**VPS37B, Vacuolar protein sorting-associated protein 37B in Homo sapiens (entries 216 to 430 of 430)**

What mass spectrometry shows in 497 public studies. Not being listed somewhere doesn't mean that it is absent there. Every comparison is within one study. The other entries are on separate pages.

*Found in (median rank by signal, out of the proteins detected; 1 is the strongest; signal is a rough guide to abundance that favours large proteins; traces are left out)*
TEX cells [no. 4000 of 6800 (1 study)]
HaCaT cells [no. 4500 of 8400 (3 studies, 4000 to 5400)]
naive T cells [no. 3600 of 5400 (1 study)]
umbilical vein endothelial cells [no. 3800 of 5900 (2 studies, 3500 to 4100)]
IMR-90 cells [no. 4300 of 7500 (1 study)]
blastocyst [no. 3800 of 5800 (1 study)]
SW1990 cells [no. 4200 of 7000 (1 study)]
HUVEC [no. 4600 of 8500 (3 studies, 3700 to 4900)]
A2780 cells [no. 4400 of 7600 (2 studies, 4300 to 4400)]
lung endothelial cells [no. 4600 of 8500 (1 study)]
ovarian tumor [no. 4200 of 6800 (2 studies, 3500 to 4800)]
MEL202 R625G-DEG cells [no. 4500 of 7900 (1 study)]
cancer-associated fibroblasts [no. 4000 of 6400 (1 study)]
SK-MEL-28 cells [no. 5300 of 11000 (1 study)]
differentiated neural progenitor cells [no. 3900 of 5900 (1 study)]
choroid plexus organoids [no. 4000 of 6300 (1 study)]
cultured cancer cells [no. 4700 of 8300 (1 study)]
memory T cells [no. 3800 of 5500 (1 study)]
MCF10A cells [no. 4700 of 8400 (2 studies, 3800 to 5600)]
aortic endothelial cells [no. 4800 of 8600 (1 study)]
HaCaT cells (Homo sapiens with Human alphaherpesvirus 1) [no. 3900 of 5800 (1 study)]
HEL cells [no. 3800 of 5500 (1 study)]
SK-MEL-147 cells [no. 4600 of 8000 (1 study)]
liver endothelial cells [no. 4800 of 8400 (1 study)]
brain endothelial cells [no. 4800 of 8500 (1 study)]
cancer cell lines [no. 4300 of 6900 (2 studies, 3700 to 5000)]
HFFF-TERT fibroblasts (Homo sapiens with Human betaherpesvirus 5) [no. 4400 of 7000 (2 studies, 3700 to 5000)]
QBI-293 cells [no. 4400 of 7000 (1 study)]
BT-20 cells [no. 4700 of 8100 (1 study)]
cerebral cortex [no. 3900 of 5600 (1 study)]
A431 cells [no. 4100 of 6200 (2 studies, 2700 to 5500)]
SD-1 cells [no. 4000 of 5700 (1 study)]
embryonic stem cells [no. 5000 of 9000 (3 studies, 4600 to 5600)]
liver [no. 4600 of 7500 (2 studies, 4500 to 4600)]
DLD-1 cells [no. 5100 of 9300 (2 studies, 4900 to 5300)]
Ewing sarcoma cells [no. 4500 of 7300 (1 study)]
iPSC-derived cardiomyocytes [no. 5000 of 8800 (2 studies, 4400 to 5500)]
soleus muscle [no. 4000 of 5800 (1 study)]
ovarian clear cell carcinoma cells [no. 4200 of 6100 (1 study)]
iPSC-derived dopaminergic neurons [no. 5000 of 8800 (1 study)]
LNCaP AI cells [no. 4400 of 6700 (1 study)]
OVCAR-8 cells [no. 4200 of 6000 (1 study)]
ARPE-19 cells [no. 4900 of 8300 (1 study)]
embryoid bodies [no. 5100 of 9000 (1 study)]
LPS141 cells [no. 4400 of 6600 (1 study)]
melanoma cells [no. 4700 of 7400 (1 study)]
RCC4 cells [no. 4300 of 6300 (1 study)]
cervical squamous cell carcinoma cells [no. 4400 of 6300 (1 study)]
SH-SY5Y cells [no. 4800 of 7500 (9 studies, middle half 3400 to 5000)]
Hep3B2.1-7 cells [no. 4500 of 6600 (1 study)]
LNCaP cells [no. 5200 of 8800 (1 study)]
microglia [no. 4700 of 7200 (1 study)]
A549 cells (Homo sapiens with Influenza A virus) [no. 5200 of 8800 (2 studies, 4400 to 6000)]
BT-549 cells [no. 4700 of 7000 (1 study)]
colon organoids [no. 4800 of 7400 (1 study)]
1BR3-hTERT cells [no. 4800 of 7400 (1 study)]
DAOY cells [no. 4700 of 7000 (1 study)]
MCF7 and T47D cells [no. 4900 of 7400 (1 study)]
EA.hy926 cells [no. 5100 of 7900 (2 studies, 4300 to 5800)]
SW1463 cells [no. 5300 of 8600 (1 study)]
prostate cancer organoids [no. 4800 of 7100 (1 study)]
head and neck squamous cell carcinoma tumor [no. 5500 of 9200 (1 study)]
HepG2 cells [no. 4900 of 7300 (2 studies, 3300 to 6500)]
TT cells [no. 5200 of 8100 (1 study)]
THP-1 macrophages (Homo sapiens with Vaccinia virus) [no. 4900 of 7200 (1 study)]
BLM cells [no. 5100 of 7700 (1 study)]
mammary xenograft tumor (Homo sapiens with Mus musculus) [no. 5300 of 8100 (1 study)]
iPSC-derived retinal pigment epithelium [no. 5200 of 7600 (1 study)]
SW620 cells [no. 5300 of 7900 (1 study)]
Merkel cell carcinoma xenograft tumor (Homo sapiens with Mus musculus) [no. 6200 of 11000 (1 study)]
293T cells (Homo sapiens with Severe acute respiratory syndrome coronavirus 2) [no. 5200 of 7600 (1 study)]
293T cells [no. 5300 of 7600 (1 study)]
SU.86.86 cells [no. 5400 of 7900 (1 study)]
induced pluripotent stem cells [no. 5400 of 7900 (3 studies, 4900 to 6300)]
KCNR cells [no. 5700 of 8700 (1 study)]
MAST109 cells [no. 5800 of 8700 (1 study)]
SK-MEL-2 cells [no. 5600 of 8000 (1 study)]
lymphoma cell lines [no. 6200 of 9100 (1 study)]
Mast97 cells [no. 6100 of 8700 (1 study)]

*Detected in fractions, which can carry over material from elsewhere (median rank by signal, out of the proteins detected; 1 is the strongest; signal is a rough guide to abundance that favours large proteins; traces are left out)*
A3.01 cells, extracellular vesicles [no. 61 of 770 (1 study)]
culture medium, virions (Mason-Pfizer monkey virus with Homo sapiens) [no. 29 of 140 (1 study)]
seminal plasma, extracellular vesicles [no. 70 of 720 (1 study)]
OMM2.5 cells, extracellular vesicles [no. 150 of 1600 (1 study)]
MCF10A cells, extracellular vesicles [no. 130 of 1000 (3 studies, 110 to 260)]
amniotic fluid, extracellular vesicles [no. 260 of 3400 (3 studies, 220 to 960)]
LAPC-4 cells, extracellular vesicles [no. 380 of 5600 (1 study)]
iPSC-derived astrocytes, extracellular vesicles [no. 370 of 3600 (1 study)]
MDA-MB-231 cells, extracellular vesicles [no. 210 of 1000 (2 studies, 190 to 220)]
COLO 205 cells, extracellular vesicles [no. 290 of 2100 (1 study)]
MT-2 cells, extracellular vesicles (Homo sapiens with human T-lymphotropic virus 1) [no. 160 of 570 (1 study)]
urine, extracellular vesicles [no. 220 of 960 (3 studies, 160 to 280)]
iPSC-derived astrocytes, extracellular vesicles (Homo sapiens with JC polyomavirus) [no. 420 of 3600 (1 study)]
C91/PL cells, virions (Homo sapiens with Human T-lymphotropic virus 1) [no. 380 of 2100 (1 study)]
HEK293T cells, extracellular vesicles [no. 400 of 2100 (3 studies, 110 to 410)]
cardiac progenitor cells, extracellular vesicles [no. 320 of 1100 (1 study)]
MIHA cells, extracellular vesicles [no. 500 of 1800 (1 study)]
LNCaP cells, extracellular vesicles [no. 780 of 3800 (1 study)]
Jurkat cells, extracellular vesicles [no. 850 of 4100 (2 studies, 470 to 1200)]
NGP cells, plasma membrane [no. 1100 of 5500 (1 study)]
virions (Zaire ebolavirus with Homo sapiens) [no. 910 of 3300 (1 study)]
NB-EBC1 cells, plasma membrane [no. 1200 of 5000 (1 study)]
neuroblastoma xenograft, plasma membrane [no. 1200 of 4400 (1 study)]
nasal epithelial cells, mucus [no. 1100 of 4000 (1 study)]

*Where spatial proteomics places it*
plasma membrane (UniProt gives late endosome membrane) [HEK293 cells, iNeurons, A549 cells]
nucleus (UniProt gives late endosome membrane) [U2OS cells]
cytosol, including cytoskeleton (UniProt gives late endosome membrane) [MCF7 cells]

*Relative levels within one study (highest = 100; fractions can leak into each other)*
foreskin fibroblasts 100, embryoid bodies 74, embryonic stem cells 54
A375 cells 100, SK-MEL-1 cells 83, G-361 cells 79, SK-MEL-3 cells 69, down to SH-4 cells 22
TALL-104 cells 100, TMD5 cells 81, KARPAS-45 cells 77, Jurkat cells 75, down to MOLT-16 cells 8
COR-L24 cells 100, KYSE-270 cells 91, TT cells 41, SU.86.86 cells 30
Jurkat cells 100, SK-N-AS cells 93, CAL-33 cells 39, HEK293T cells 34
RPE1 cells 100, HCT116 cells 80, U2OS cells 74, HEK293T cells 38
SNU-387 cells 100, PH5CH hepatocytes 45, SNU-182 cells 43, Hep3B cells 41, down to HuH-1 cells 4
AsPC-1 cells 100, HPAC cells 92, PANC-1 cells 86, Panc 10.05 cells 75, down to SW1990 cells 17
SNU-387 cells 100, PH5CH cells 44, SNU-182 cells 43, Hep3B cells 41, down to HuH-1 cells 4
fractions of MDA-MB-231 cells: small extracellular vesicles 100, blebbisomes 8, motile vesicles 6, large extracellular vesicles 4

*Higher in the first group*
human A1847 ovarian cancer cells; dBET6-resistant vs parental: 1.5-fold (n=4)
human A375 melanoma cells; vemurafenib (24 h) vs untreated: 1.6-fold (n=3)
human A673 Ewing sarcoma cells; 3D culture vs 2D adherent culture, control shGFP cells: 1.3-fold (n=3)
extracellular vesicles isolated from human amniotic fluid; term vs second trimester gestation: 4-fold (n=6)
embryoid bodies differentiated from human HS980 embryonic stem cells vs human HS980 embryonic stem cells; embryoid body differentiation vs undifferentiated stem cells: 1.3-fold (n=3)
human HEK293 cells; COX6B1 knockout vs wild type: 1.5-fold (n=3)
human HEK293T cells; 15 µM BI8626 (24 h) vs DMSO vehicle: 2.5-fold (n=4)
lysosomes purified from human HEK293T cells; LYSET knockout vs wild type: 2.3-fold (n=3)
human HT-1080 fibrosarcoma cells; miR-940 overexpression vs control pre-miR transfection: 1.6-fold (n=4)
proliferative early-passage human IMR90 lung fibroblasts; Inflachromene (5 days) vs untreated: 1.7-fold (n=3)
human hiPSC-derived Ngn2-induced neurons vs human hiPSCs; Ngn2-induced neurons (18 days) vs hiPSCs: 14-fold (n=2)
H9 human embryonic stem cells differentiating into induced neurons by NGN2 induction; day 2 vs day 0 of neuronal differentiation: 1.5-fold (n=2)
H9 human embryonic stem cells differentiating into induced neurons by NGN2 induction; day 4 vs day 0 of neuronal differentiation: 1.9-fold (n=2)
H9 human embryonic stem cells differentiating into induced neurons by NGN2 induction; day 6 vs day 0 of neuronal differentiation: 2-fold (n=2)
H9 human embryonic stem cells differentiating into induced neurons by NGN2 induction; day 8 vs day 0 of neuronal differentiation: 1.8-fold (n=2); this study has 2 more such comparisons
human iPSC-derived cardiomyocytes; day 60 vs day 5 of maturation, wild type: 4.9-fold (n=3)
human iPSC-derived cardiomyocytes; day 60 vs day 5 of maturation, cTnC D65A mutant: 7-fold (n=3)
human induced pluripotent stem cells differentiated into keratinocytes in culture; day 17 of differentiation vs day 0: 1.6-fold (n=5)
human Ff-I01 iPSCs differentiated into hepatocyte-like cells in 2D culture; day 4 of differentiation vs day 0 iPSCs: 2.5-fold (n=2)
human Ff-I01 iPSCs differentiated into hepatocyte-like cells in 2D culture; day 7 of differentiation vs day 0 iPSCs: 2.2-fold (n=3)
human Ff-I01 iPSCs differentiated into hepatocyte-like cells in 2D culture; day 9 of differentiation vs day 0 iPSCs: 1.8-fold (n=3)
human Ff-I01 iPSCs differentiated into hepatocyte-like cells in 2D culture; day 11 of differentiation vs day 0 iPSCs: 1.4-fold (n=3)
human jejunal enteroids derived from adult stem cells; basal-out suspension culture vs Matrigel culture, both in differentiation medium for 6 days: 1.5-fold (n=4)
human K029A melanoma cells; chronic BRAF-inhibitor resistant vs parental, both DMSO-treated: 2-fold (n=3)
lysosomes isolated by Lyso-IP from human K562 CRISPRi cells (total lysosomal extract); MYLIP knockdown vs non-targeting control: 1.8-fold (n=3)
lysosomes isolated by Lyso-IP from human K562 CRISPRi cells (total lysosomal extract); ATP6V1E1 knockdown vs non-targeting control: 1.7-fold (n=3)
immortalized human KM155C25 skeletal muscle satellite cells; differentiation day 1 (24 h) vs proliferating myoblasts (day -1): 1.3-fold (n=3)
human MCF7 breast cancer cells; tamoxifen-resistant (TAMR) vs parental, both serum-starved and unstimulated: 2.1-fold (n=3)
human MCF7 breast cancer cells; long-term estrogen-deprived (LTED) cells in their own estrogen-free medium vs parental cells in normal medium: 1.8-fold (n=3)
human MCF7 breast cancer cells; tamoxifen-resistant (TAMR) cells with 4-hydroxytamoxifen vs parental cells in normal medium: 2.4-fold (n=3)
human MCF7 breast cancer cells; long-term estrogen deprivation vs parental regular medium: 1.6-fold (n=3)
human MDA-MB-231 breast cancer cells vs human MCF-10A breast epithelial cells; MDA-MB-231 triple-negative breast cancer cells vs non-tumorigenic MCF-10A cells: 5.9-fold (n=9)
Mel-167 circulating melanoma tumor cell line with doxycycline-inducible CTTN shRNA; doxycycline-induced CTTN knockdown vs uninduced: 1.8-fold (n=3)
human MHH-ES-1 Ewing sarcoma cells with doxycycline-inducible EWSR1-FLI1 shRNA; doxycycline-induced EWSR1-FLI1 knockdown vs untreated: 1.6-fold (n=3)
monocyte-derived myeloid cells from healthy human blood donors; CAF-induced MDSC vs immature dendritic cells: quantified only in CAF-induced MDSC (n=3)
neural progenitor cells differentiated from human induced pluripotent stem cells vs human induced pluripotent stem cells; neural progenitor cells vs pluripotent stem cells: quantified only in NPC (n=6)
hSYN1::dTomato-positive cells FACS-sorted from telencephalic organoids grown from human H9 dual reporter stem cells; day 120 vs day 40 in hSYN1::dTomato+ neurons: 1.6-fold (n=3)
pancreatic cells differentiated in vitro from human embryonic stem cell line HUES8; day 59 duct-like organoids vs day 13 pancreatic progenitors: 1.5-fold (n=3)
human ReNcell neural stem cells differentiated into neurons; day 8 vs day 0 of neuronal induction, 2D culture: 1.4-fold (n=2)
human ReNcell neural stem cells differentiated into neurons; day 18 vs day 0 of neuronal induction, 2D culture: 1.4-fold (n=2)
human ReNcell neural stem cells differentiated into neurons; day 3 vs day 0 of neuronal induction, 3D culture: 1.3-fold (n=2)
human ReNcell neural stem cells differentiated into neurons; day 8 vs day 0 of neuronal induction, 3D culture: 1.5-fold (n=2)
human ReNcell neural stem cells differentiated into neurons; day 18 vs day 0 of neuronal induction, 3D culture: 1.6-fold (n=2)
human induced pluripotent stem cell-derived retinal pigment epithelium monolayers; 12 h after enzymatic dissociation vs undissociated monolayer: 1.3-fold (n=3)
human induced pluripotent stem cell-derived retinal pigment epithelium monolayers; 48 h after enzymatic dissociation vs undissociated monolayer: 1.4-fold (n=3)
human SW620 colorectal adenocarcinoma cells vs human SW480 colorectal adenocarcinoma cells; SW620 vs SW480 cells: 1.7-fold (n=3)
human U937 promonocytic cells; DON plus prostratin vs untreated: 1.3-fold (n=3)
human VL-17A cells (HepG2 derivative overexpressing alcohol dehydrogenase and CYP2E1); 100 mM ethanol for 48 h vs untreated: 1.8-fold (n=5)

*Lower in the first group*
human 22Rv1 prostate cancer cells vs human RWPE-1 benign prostate epithelial cells; 22Rv1 prostate cancer cells vs benign RWPE-1 cells, both in MEM: quantified only in RWPE-1 MEM (n=3)
primary B cells isolated from human peripheral blood and cultured; EBV infection (4 days) vs uninfected: 1.4-fold (n=3)
primary B cells isolated from human peripheral blood and cultured; EBV infection (7 days) vs uninfected: 1.4-fold (n=3)
primary B cells isolated from human peripheral blood and cultured; EBV infection (14 days) vs uninfected: 1.3-fold (n=3)
primary B cells isolated from human peripheral blood and cultured; EBV infection (28 days) vs uninfected: 1.6-fold (n=3)
colon mucosa from surgical resections of humans; inflamed Crohn's disease vs non-IBD control: 1.9-fold (n=8)
adipocytes differentiated in culture from stromal vascular fraction cells of human subcutaneous adipose tissue; rosiglitazone vs solvent control: 2.7-fold (n=7)
FACS-sorted erythroid cells from in vitro differentiation of human CD34+ hematopoietic stem and progenitor cells; polychromatophilic stage vs late basophilic stage: 1.5-fold (n=4)
esophageal biopsies from humans; Barrett's esophagus vs normal esophagus: 2-fold (n=5)
extracellular vesicles from human HEK-293T cells; TSPAN2 overexpression vs CD63 overexpression: 1.5-fold (n=3)
human HEK293T cells; miR-34a vs negative control siRNA: 1.6-fold (n=5)
human HEK293T cells; abasic-modified miR-34a vs negative control siRNA: 1.6-fold (n=5)
human HMC3 microglial cells; Torin2 (24 h) vs DMSO: 1.6-fold (n=3)
human imBMEP-A immortalized bone marrow erythroid progenitor cells; day 7 vs day 0 of differentiation: 2.5-fold (n=8)
human induced pluripotent stem cells 201B7 vs human dermal fibroblasts HDF1388 in culture; iPSC 201B7 vs parental dermal fibroblasts: 3.2-fold (n=3)
small extracellular vesicles from the supernatant of human iPSC-derived astrocytes; JC polyomavirus infection (day 21) vs mock infection: 1.8-fold (n=4)
small extracellular vesicles from the supernatant of human iPSC-derived astrocytes; JC polyomavirus infection (day 28) vs mock infection: 1.8-fold (n=4)
small extracellular vesicles from the supernatant of human iPSC-derived astrocytes; TNFα and IL-1β stimulation (14 days) vs unstimulated: 2.8-fold (n=5)
human Ff-I01 iPSCs differentiated into hepatocyte-like cells in 2D culture; day 17 of differentiation vs day 0 iPSCs: 2.8-fold (n=2)
human Ff-I01 iPSCs differentiated into hepatocyte-like cells in 2D culture; day 21 of differentiation vs day 0 iPSCs: 1.9-fold (n=3)
human LNCaP prostate cancer cells vs human RWPE-1 benign prostate epithelial cells; LNCaP prostate cancer cells vs benign RWPE-1 cells, both in MEM: quantified only in RWPE-1 MEM (n=3)
human MCF-7 breast cancer cells FACS-sorted from 3D spheroids; co-culture with neural progenitor cells vs spheroids alone: 1.4-fold (n=4)
extracellular vesicles secreted by human MOLM-14 acute myeloid leukemia cells; 100 nM crenolanib vs DMSO control: 2.1-fold (n=3)
extracellular vesicles secreted by human MOLM-14 acute myeloid leukemia cells; 10 nM crenolanib plus 50 nM HPI-1 vs DMSO control: 1.7-fold (n=3)
primary human myotubes differentiated in culture from skeletal muscle myoblasts in serum-free medium; IGF1 supplementation vs none, day 3 of differentiation: 1.5-fold (n=4)
human NB1 neuroblastoma cells; ALKAL2 with lorlatinib vs ALKAL2 alone, 24 h: 1.3-fold (n=2)
human PaTu-8902 pancreatic cancer cells; 5 uM brequinar (24 h) vs DMSO: 1.3-fold (n=3)
human RWPE-1 benign prostate epithelial cells; KSFM vs MEM culture medium in RWPE-1 cells: 1.8-fold (n=3)
human SH-SY5Y neuroblastoma cells; differentiated vs undifferentiated, wild type: 2-fold (n=3)
single-cell-derived spheroids of human SW620 colorectal cancer cells vs single-cell-derived spheroids of human SW480 colorectal cancer cells; SW620 (lymph node metastasis-derived) vs SW480 (primary tumour-derived): 2.2-fold (n=11)
human WERI-RB1 retinoblastoma cells; etoposide-resistant WERI-ETOR vs parental WERI-RB1: 2.3-fold (n=5)

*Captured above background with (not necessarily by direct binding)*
streptavidin pull-downs of biotinylated proteins from human HEK293T cells expressing BioID-Myc constructs; BioID-Myc-EYA4 pull-down vs BioID-Myc alone: quantified only in BioID-EYA4 (n=4)
APEX proximity-labelling pull-downs from human HEK293T cells; APEX-p62 pull-down vs APEX alone: 5.7-fold (n=5)
anti-galectin-9 immunoprecipitates from human monocyte-derived dendritic cells vs anti-IgG isotype control immunoprecipitates from human monocyte-derived dendritic cells; galectin-9 IP vs isotype IgG IP: quantified only in Gal9 IP (n=3)
GFP-Trap pull-downs from human RPE1-hTERT cells expressing GFP-LEO1; GFP-LEO1 pull-down vs blocked beads, untreated cells: 3-fold (n=4)
GFP-UVSSA pull-downs from chromatin-enriched fractions of human U2OS UVSSA-knockout cells expressing GFP-UVSSA vs GFP-Trap pull-downs from chromatin-enriched fractions of human U2OS cells with blocked beads; GFP-UVSSA pull-down vs blocked beads, after UV: 2.2-fold (n=4)

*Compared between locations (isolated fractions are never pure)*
Homo sapiens A549 cells; late vs early endosomes, infected without amphotericin B: 1.9-fold higher (n=3)
Homo sapiens cardiac progenitor cells extracellular vesicles; P1 subpopulation vs unfractionated bulk sEVs: 1.8-fold lower (n=4)
Homo sapiens cardiac progenitor cells extracellular vesicles; P2 subpopulation vs unfractionated bulk sEVs: 6.9-fold higher (n=4)
small extracellular vesicles from human cardiac progenitor cell cultures, SEC-separated; P1 vs P2 subpopulation: 12-fold lower (n=4)
small extracellular vesicles from human cardiac progenitor cell cultures, SEC-separated; P3 vs P2 subpopulation: 4.9-fold lower (n=4)
Homo sapiens CD4+ T cells; nucleus vs cytosol, resting cells: 7.2-fold lower (n=3)
Homo sapiens CD4+ T cells; membrane/organelle fraction vs cytosol, resting cells: 3.7-fold lower (n=3)
conditioned medium of human DiFi colorectal cancer cells; exomeres vs extracellular vesicle pellet, 2D culture: quantified only in EV pellet 2D (n=3)
conditioned medium of human DiFi colorectal cancer cells; supermeres vs extracellular vesicle pellet, 2D culture: quantified only in EV pellet 2D (n=3)
conditioned medium of human DiFi colorectal cancer cells grown in a 3D hollow-fiber bioreactor; non-vesicular fraction vs small EVs: quantified only in Small EVs (n=4)
Homo sapiens; foreskin fibroblasts vs H9 embryonic stem cells: 1.7-fold higher (n=3)
Homo sapiens; foreskin fibroblasts vs HS980 embryonic stem cells: 1.8-fold higher (n=3)
extracellular vesicles from conditioned medium of human Jurkat cells; 100,000 g pellet vs 10,000 g pellet: 3-fold higher (n=3)
extracellular vesicles from human MDA-MB-231 breast cancer cells; MoVes vs small EVs: 14-fold lower (n=3)
human SW620 colorectal cancer cells; small extracellular vesicles vs cell lysate: quantified only in SW620 sEV (n=3)